Title: Chlamydomonas reinhardtii CHLRE_01g045550v5 Sugar phosphate transporter domain-containing protein

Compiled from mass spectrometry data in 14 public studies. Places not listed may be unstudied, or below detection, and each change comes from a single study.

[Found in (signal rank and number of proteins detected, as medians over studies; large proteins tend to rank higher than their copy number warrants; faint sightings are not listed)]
  cultured cells — no. 410 of 2600 (11 studies, middle half 280 to 640)

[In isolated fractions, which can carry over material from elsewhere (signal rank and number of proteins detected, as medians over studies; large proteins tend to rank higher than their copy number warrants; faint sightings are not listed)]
  cultured cells, thylakoid membranes — no. 130 of 1300 (1 study)
  thylakoids, BN-PAGE gel region — no. 150 of 820 (1 study)
  cultured cells, thylakoids — no. 260 of 2200 (1 study)
  cultured cells, membranes — no. 350 of 1800 (1 study)